## TGGT1_306270 (hypothetical protein), Toxoplasma gondii

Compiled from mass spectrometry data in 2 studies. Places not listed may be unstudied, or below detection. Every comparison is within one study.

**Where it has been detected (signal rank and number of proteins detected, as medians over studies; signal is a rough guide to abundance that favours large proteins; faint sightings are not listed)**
- cultured cells: #1800 of 2600 (1 study)
- tachyzoites: #3000 of 5300 (1 study)

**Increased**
- Toxoplasma gondii GT1 tachyzoites purified from infected human foreskin fibroblast cultures | iron depletion (deferoxamine) vs control | 1.8× (n=3)